**Dpy19l1, Protein C-mannosyl-transferase DPY19L1 in Rattus norvegicus**

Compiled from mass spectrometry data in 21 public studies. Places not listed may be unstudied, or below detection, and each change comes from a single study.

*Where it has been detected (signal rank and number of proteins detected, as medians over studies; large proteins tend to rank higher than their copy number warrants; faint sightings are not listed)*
- biotube graft	rank 440 of 1600 (1 study)
- NR8383 cells	rank 1900 of 6000 (1 study)
- spinal cord	rank 2000 of 6200 (3 studies, 1600 to 4800)
- trigeminal ganglion	rank 1800 of 4800 (1 study)
- oligodendrocyte precursor cells	rank 1600 of 3400 (1 study)
- liver	rank 2600 of 5300 (2 studies, 2300 to 3000)
- lateral septum	rank 2200 of 3800 (1 study)
- glomerulus	rank 3000 of 6200 (1 study)
- cerebellar white matter	rank 2900 of 4900 (1 study)
- bone marrow mesenchymal stromal cells	rank 3800 of 7300 (1 study)
- primitive heart tube	rank 3700 of 7100 (1 study)
- heart primordium	rank 3800 of 7200 (1 study)
- kidney tubules	rank 4000 of 5900 (1 study)
- heart	rank 4200 of 6500 (2 studies, 4100 to 4400)
- hippocampus	rank 5100 of 8500 (2 studies, 4900 to 5200)
- neurointermediate lobe of pituitary	rank 5400 of 7800 (1 study)
- INS-1E cells	rank 6900 of 10000 (1 study)

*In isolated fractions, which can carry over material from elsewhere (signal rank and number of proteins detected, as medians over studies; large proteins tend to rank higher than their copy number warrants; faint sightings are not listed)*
- L6 myoblasts, membranes	rank 1500 of 6200 (1 study)

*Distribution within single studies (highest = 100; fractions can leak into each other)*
- microvascular fragment spheroids 100, angiotumoroids 62, tumor cell spheroids 44

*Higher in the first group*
- primary oligodendrocyte precursor cells from neonatal rat cortex, differentiated in culture; 6 days of differentiation vs undifferentiated: 2.5× (n=2)
- spinal cord of adult Sprague-Dawley rats; cryoapplication spinal cord injury site vs intact (15 h): 1.6× (n=2)

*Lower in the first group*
- angiotumoroids of primary rat breast tumor cells co-cultured with adipose-derived microvascular fragments in low-attachment culture vs spheroids of rat adipose-derived microvascular fragments grown in low-attachment culture; angiotumoroid (tumor cells plus microvascular fragments) vs microvascular fragment spheroid: 1.6× (n=4)
- membrane-enriched fraction of rat L6 myoblast cell line differentiated into myotubes; 3 days of differentiation vs undifferentiated myoblasts: 1.7× (n=3)
- membrane-enriched fraction of rat L6 myoblast cell line differentiated into myotubes; 7-day myotubes vs undifferentiated myoblasts: 2.4× (n=3)

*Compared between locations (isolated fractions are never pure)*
- Rattus norvegicus INS-1E cells; membrane fraction vs total lysate: 2.5× higher (n=3)